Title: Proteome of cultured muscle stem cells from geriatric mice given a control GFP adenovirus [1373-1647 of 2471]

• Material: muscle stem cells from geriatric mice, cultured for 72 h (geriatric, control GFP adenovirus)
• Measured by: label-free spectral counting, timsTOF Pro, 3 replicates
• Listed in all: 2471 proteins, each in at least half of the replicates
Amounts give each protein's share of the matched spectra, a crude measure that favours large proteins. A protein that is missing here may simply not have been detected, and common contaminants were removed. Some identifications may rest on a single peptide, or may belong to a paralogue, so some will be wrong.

1373. Spag7 [Q7TNE3] | 150 ppm
1374. Dnajc10 [Q9DC23] | 150 ppm
1375. Cyb5r1 [Q9DB73] | 150 ppm
1376. Rab6a [P35279] | 150 ppm
1377. Eif1ax [Q8BMJ3] | 150 ppm, found in 2 of 3
1378. Pygm [Q9WUB3] | 150 ppm
1379. Ddx56 [Q9D0R4] | 150 ppm
1380. Rbm19 [Q8R3C6] | 150 ppm
1381. Mrpl37 [Q921S7] | 150 ppm
1382. Actr1a/Actr1b [P61164] | 150 ppm
1383. Arpc5l [Q9D898] | 150 ppm
1384. Hspg2 [Q05793] | 140 ppm, found in 2 of 3
1385. Golph3 [Q9CRA5] | 140 ppm, found in 2 of 3
1386. Nip7 [Q9CXK8] | 140 ppm, found in 2 of 3
1387. Dnajc8 [Q6NZB0] | 140 ppm, found in 2 of 3
1388. Cyria [Q8BHZ0] | 140 ppm, found in 2 of 3
1389. Smpd4 [Q6ZPR5] | 140 ppm
1390. Grcc10 [O35127] | 140 ppm
1391. Srsf7 [Q8BL97] | 140 ppm
1392. Zc3hav1 [Q3UPF5] | 140 ppm
1393. Rpl37a [P61514] | 140 ppm
1394. Pcmt1 [P23506] | 140 ppm
1395. Cul4a [Q3TCH7] | 140 ppm
1396. Ndufv2 [Q9D6J6] | 140 ppm
1397. Acsl4 [Q9QUJ7] | 140 ppm
1398. Nvl [Q9DBY8] | 140 ppm
1399. Celf1 [P28659] | 140 ppm
1400. Igfals [P70389] | 140 ppm
1401. Golga3 [P55937] | 140 ppm
1402. Cdh15 [P33146] | 140 ppm
1403. Phpt1 [Q9DAK9] | 140 ppm
1404. Lsm12 [Q9D0R8] | 140 ppm
1405. Washc4 [Q3UMB9] | 140 ppm
1406. H1-3 [P43277] | 140 ppm
1407. Psmb6 [Q60692] | 140 ppm
1408. Rab35 [Q6PHN9] | 140 ppm
1409. Pdcd6 [P12815] | 140 ppm
1410. Sec13 [Q9D1M0] | 140 ppm
1411. Ipo11 [Q8K2V6] | 140 ppm
1412. Gusb [P12265] | 140 ppm
1413. Pabpn1 [Q8CCS6] | 140 ppm, found in 2 of 3
1414. Atp6v1h [Q8BVE3] | 140 ppm
1415. Slc7a5 [Q9Z127] | 140 ppm
1416. Ube3a [O08759] | 140 ppm
1417. Taok1 [Q5F2E8] | 140 ppm
1418. Man2a1 [P27046] | 140 ppm
1419. Uba3 [Q8C878] | 140 ppm
1420. Qki [Q9QYS9] | 140 ppm
1421. Yme1l1 [O88967] | 140 ppm
1422. Cdv3 [Q4VAA2] | 140 ppm
1423. Pbxip1 [Q3TVI8] | 140 ppm
1424. U2af1 [Q9D883] | 140 ppm
1425. Ociad1 [Q9CRD0] | 140 ppm
1426. Tmc5 [Q32NZ6] | 140 ppm
1427. Lasp1 [Q61792] | 140 ppm
1428. Dbn1 [Q9QXS6] | 140 ppm
1429. Rras2 [P62071] | 140 ppm
1430. Lamc1 [P02468] | 140 ppm
1431. Smap [Q9R0P4] | 140 ppm
1432. Rab34 [Q64008] | 140 ppm
1433. Ckap2 [Q3V1H1] | 140 ppm
1434. Nup62 [Q63850] | 140 ppm
1435. Cdk4 [P30285] | 140 ppm
1436. Hspa14 [Q99M31] | 140 ppm
1437. Ube2o [Q6ZPJ3] | 140 ppm
1438. Fhl1 [P97447] | 140 ppm
1439. Xpo5 [Q924C1] | 140 ppm
1440. Stat3 [P42227] | 140 ppm
1441. Cers2 [Q924Z4] | 140 ppm
1442. Ecd [Q9CS74] | 140 ppm
1443. Lonp2 [Q9DBN5] | 140 ppm
1444. Snw1 [Q9CSN1] | 140 ppm
1445. Commd9 [Q8K2Q0] | 140 ppm
1446. Uap1 [Q91YN5] | 140 ppm
1447. Aarsd1 [Q3THG9] | 140 ppm
1448. Sart3 [Q9JLI8] | 140 ppm
1449. Edf1 [Q9JMG1] | 140 ppm
1450. Pelo [Q80X73] | 140 ppm
1451. Wdr26 [Q8C6G8] | 140 ppm
1452. Trim25 [Q61510] | 140 ppm
1453. Cwf19l1 [Q8CI33] | 140 ppm
1454. Arfgap2 [Q99K28] | 140 ppm
1455. Ppp4r3a [Q6P2K6] | 140 ppm
1456. Pdha1 [P35486] | 140 ppm
1457. Alad [P10518] | 140 ppm
1458. Slc1a5 [P51912] | 140 ppm
1459. Sarnp [Q9D1J3] | 140 ppm
1460. Emd [O08579] | 140 ppm
1461. Poldip2 [Q91VA6] | 140 ppm
1462. Tmem165 [P52875] | 140 ppm
1463. Ube2m [P61082] | 140 ppm
1464. Zfr [O88532] | 140 ppm
1465. Otub1 [Q7TQI3] | 140 ppm
1466. Gsr [P47791] | 140 ppm
1467. Jsrp1 [Q3MI48] | 140 ppm
1468. Igbp1 [Q61249] | 140 ppm
1469. Mrps15 [Q9DC71] | 140 ppm, found in 2 of 3
1470. Vps26a [P40336] | 140 ppm
1471. Ap2a2 [P17427] | 140 ppm
1472. Tomm40 [Q9QYA2] | 140 ppm
1473. Rbm15 [Q0VBL3] | 140 ppm
1474. Ppan [Q91YU8] | 140 ppm, found in 2 of 3
1475. Cstb [Q62426] | 140 ppm, found in 2 of 3
1476. Svil [Q8K4L3] | 140 ppm
1477. Dis3 [Q9CSH3] | 120 ppm
1478. Sntb1 [Q99L88] | 120 ppm
1479. Tfip11 [Q9ERA6] | 120 ppm
1480. Snrpa [Q62189] | 120 ppm
1481. Myl6b [Q8CI43] | 120 ppm
1482. Mad2l1 [Q9Z1B5] | 120 ppm
1483. Rpp30 [O88796] | 120 ppm
1484. Tcaf2 [Q921K8] | 120 ppm
1485. Abcd3 [P55096] | 120 ppm
1486. Armc6 [Q8BNU0] | 120 ppm
1487. Tollip [Q9QZ06] | 120 ppm
1488. Rab3gap1 [Q80UJ7] | 120 ppm
1489. Dcakd [Q8BHC4] | 120 ppm
1490. Lsm1 [Q8VC85] | 120 ppm
1491. Prim1 [P20664] | 120 ppm
1492. Psmg4 [P0C7N9] | 120 ppm
1493. Smarcd3 [Q6P9Z1] | 120 ppm
1494. Map1lc3b [Q9CQV6] | 120 ppm
1495. Pccb [Q99MN9] | 120 ppm
1496. Hadh [Q61425] | 120 ppm
1497. Hspb2 [Q99PR8] | 120 ppm
1498. Slc4a7 [Q8BTY2] | 120 ppm
1499. Tcea1 [P10711] | 120 ppm
1500. H2-K1 [P01902] | 120 ppm
1501. Mrrf [Q9D6S7] | 120 ppm
1502. Galnt2 [Q6PB93] | 120 ppm
1503. Smyd2 [Q8R5A0] | 120 ppm
1504. Suclg1 [Q9WUM5] | 120 ppm
1505. Tbcb [Q9D1E6] | 120 ppm
1506. Plxnb2 [B2RXS4] | 120 ppm
1507. Ndufa7 [Q9Z1P6] | 120 ppm, found in 2 of 3
1508. Ddx52 [Q8K301] | 120 ppm
1509. Swi5 [Q8K3D3] | 120 ppm
1510. Hip1 [Q8VD75] | 120 ppm
1511. Gstm5 [P48774] | 120 ppm
1512. Poldip3 [Q8BG81] | 120 ppm
1513. Rbm17 [Q8JZX4] | 120 ppm
1514. Ppie [Q9QZH3] | 120 ppm
1515. Nudcd1 [Q6PIP5] | 120 ppm
1516. Pfdn1 [Q9CWM4] | 120 ppm
1517. Cnpy2 [Q9QXT0] | 120 ppm
1518. Nop16 [Q9CPT5] | 120 ppm
1519. Irf3 [P70671] | 120 ppm
1520. Tppp3 [Q9CRB6] | 120 ppm
1521. Mrpl4 [Q9DCU6] | 120 ppm
1522. Cox17 [P56394] | 120 ppm
1523. Ogfr [Q99PG2] | 120 ppm
1524. Gorasp2 [Q99JX3] | 120 ppm
1525. Faf1 [P54731] | 120 ppm
1526. Bccip [Q9CWI3] | 120 ppm
1527. Rtn2 [O70622] | 120 ppm
1528. Tnc [Q80YX1] | 120 ppm
1529. Coq9 [Q8K1Z0] | 120 ppm
1530. Agps [Q8C0I1] | 120 ppm
1531. Cpsf2 [O35218] | 120 ppm
1532. Acot2 [Q9QYR9] | 120 ppm
1533. Cacna2d1 [O08532] | 120 ppm
1534. Jph2 [Q9ET78] | 120 ppm
1535. Tmtc3 [Q8BRH0] | 120 ppm
1536. Rbm5 [Q91YE7] | 120 ppm
1537. Mrps35 [Q8BJZ4] | 120 ppm
1538. Rbpj [P31266] | 120 ppm
1539. Tsnax [Q9QZE7] | 120 ppm
1540. Ak3 [Q9WTP7] | 120 ppm
1541. Usp10 [P52479] | 120 ppm
1542. Polr2h [Q923G2] | 120 ppm
1543. Rbms2 [Q8VC70] | 120 ppm
1544. Sympk [Q80X82] | 120 ppm
1545. Sorcs2 [Q9EPR5] | 120 ppm
1546. Dnajc2 [P54103] | 120 ppm
1547. Papola [Q61183] | 120 ppm
1548. Itm2b [O89051] | 120 ppm
1549. Glipr2 [Q9CYL5] | 120 ppm
1550. Col5a2 [Q3U962] | 120 ppm
1551. Dynll1/Dynll2 [P63168] | 120 ppm
1552. Col3a1 [P08121] | 120 ppm
1553. Gnl3 [Q8CI11] | 120 ppm, found in 2 of 3
1554. Aldh3a2 [P47740] | 120 ppm, found in 2 of 3
1555. Cotl1 [Q9CQI6] | 120 ppm, found in 2 of 3
1556. Diablo [Q9JIQ3] | 120 ppm, found in 2 of 3
1557. Srpk1 [O70551] | 120 ppm, found in 2 of 3
1558. Gatad2b [Q8VHR5] | 120 ppm, found in 2 of 3
1559. Clpx [Q9JHS4] | 120 ppm
1560. Srm [Q64674] | 120 ppm
1561. Chchd3 [Q9CRB9] | 120 ppm
1562. P3h1 [Q3V1T4] | 120 ppm
1563. Sync [Q9EPM5] | 120 ppm, found in 2 of 3
1564. Tbcc [Q8VCN9] | 120 ppm, found in 2 of 3
1565. Ppp1cb [P62141] | 120 ppm, found in 2 of 3
1566. Pitpna [P53810] | 120 ppm, found in 2 of 3
1567. Dync1li2 [Q6PDL0] | 120 ppm, found in 2 of 3
1568. Cux1 [P53564] | 120 ppm, found in 2 of 3
1569. Aifm1 [Q9Z0X1] | 120 ppm, found in 2 of 3
1570. Efhd2 [Q9D8Y0] | 110 ppm, found in 2 of 3
1571. H2-Q10/H2-D1 [P01898] | 110 ppm, found in 2 of 3
1572. Ap3b1 [Q9Z1T1] | 110 ppm, found in 2 of 3
1573. Rnf2 [Q9CQJ4] | 110 ppm, found in 2 of 3
1574. Naa50 [Q6PGB6] | 110 ppm
1575. Apip [Q9WVQ5] | 110 ppm
1576. Baz1a [O88379] | 110 ppm
1577. Hook3 [Q8BUK6] | 110 ppm
1578. Mrps27 [Q8BK72] | 110 ppm
1579. Qsox2 [Q3TMX7] | 110 ppm
1580. Prp4k [Q61136] | 110 ppm
1581. Adprh [P54923] | 110 ppm
1582. Ubr2 [Q6WKZ8] | 110 ppm
1583. Mdp1 [Q9D967] | 110 ppm
1584. Noc3l [Q8VI84] | 110 ppm
1585. Rnps1 [Q99M28] | 110 ppm
1586. Txndc12 [Q9CQU0] | 110 ppm
1587. Apeh [Q8R146] | 110 ppm
1588. Bzw2 [Q2L4X1] | 110 ppm
1589. Scpep1 [Q920A5] | 110 ppm
1590. Pebp1 [P70296] | 110 ppm
1591. Esf1 [Q3V1V3] | 110 ppm
1592. S100a10 [P08207] | 110 ppm, found in 2 of 3
1593. Hmbs [P22907] | 110 ppm, found in 2 of 3
1594. Morf4l2 [Q9R0Q4] | 110 ppm
1595. Aldh6a1 [Q9EQ20] | 110 ppm
1596. Crkl [P47941] | 110 ppm
1597. Ppm1f [Q8CGA0] | 110 ppm
1598. Acad9 [Q8JZN5] | 110 ppm
1599. Lman2 [Q9DBH5] | 110 ppm
1600. Bag6 [Q9Z1R2] | 110 ppm
1601. Ndufa4 [Q62425] | 110 ppm
1602. Yap1 [P46938] | 110 ppm
1603. Lsm4 [Q9QXA5] | 110 ppm
1604. Ppt1 [O88531] | 110 ppm
1605. Ndufs6 [P52503] | 110 ppm
1606. Vasp [P70460] | 110 ppm
1607. Fah [P35505] | 110 ppm
1608. Sgta [Q8BJU0] | 110 ppm
1609. Tor1aip1 [Q921T2] | 110 ppm
1610. Cherp [Q8CGZ0] | 110 ppm
1611. Aga [Q64191] | 110 ppm
1612. Cfap74 [Q3UY96] | 110 ppm
1613. Psmg3 [Q9CZH3] | 110 ppm
1614. Galk1 [Q9R0N0] | 110 ppm
1615. Rbm12 [Q8R4X3] | 110 ppm
1616. Rpl18a [P62717] | 110 ppm
1617. Znf207 [Q9JMD0] | 110 ppm
1618. Washc2 [Q6PGL7] | 110 ppm
1619. Atl2 [Q6PA06] | 110 ppm
1620. Rpl24 [Q8BP67] | 110 ppm
1621. Ndrg1 [Q62433] | 110 ppm
1622. Mrps23 [Q8VE22] | 110 ppm
1623. Trmt5 [Q9D0C4] | 110 ppm
1624. Enpp4 [Q8BTJ4] | 110 ppm
1625. Gss [P51855] | 110 ppm
1626. Atp6v1g1 [Q9CR51] | 110 ppm
1627. Mta2 [Q9R190] | 110 ppm
1628. Dnaaf5 [B9EJR8] | 110 ppm
1629. Mrpl12 [Q9DB15] | 110 ppm
1630. Cox7a2 [P48771] | 110 ppm
1631. Ash2l [Q91X20] | 110 ppm
1632. Mesd [Q9ERE7] | 110 ppm
1633. Drap1 [Q9D6N5] | 110 ppm
1634. Txn2 [P97493] | 110 ppm
1635. Tnnt1 [O88346] | 110 ppm
1636. Lum [P51885] | 110 ppm
1637. Snu13 [Q9D0T1] | 110 ppm
1638. Mrpl1 [Q99N96] | 110 ppm
1639. Ndufs8 [Q8K3J1] | 110 ppm
1640. Arfgap3 [Q9D8S3] | 110 ppm
1641. Eya4 [Q9Z191] | 110 ppm
1642. Nhp2 [Q9CRB2] | 110 ppm
1643. Nle1 [Q8VEJ4] | 110 ppm
1644. Heatr3 [Q8BQM4] | 110 ppm
1645. Mrpl46 [Q9EQI8] | 110 ppm
1646. Xrcc6 [P23475] | 110 ppm
1647. Mrpl54 [Q9CPW3] | 110 ppm, found in 2 of 3